## Danio rerio dph5 diphthine methyl ester synthase

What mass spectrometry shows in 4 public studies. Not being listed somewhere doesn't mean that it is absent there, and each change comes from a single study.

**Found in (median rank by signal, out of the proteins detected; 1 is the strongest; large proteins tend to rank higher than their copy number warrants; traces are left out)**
• liver	#1300 of 5200 (1 study)
• embryo	#1600 of 3800 (1 study)
• PAC2 cells	#2300 of 6400 (1 study)
• sperm	#2600 of 4700 (1 study)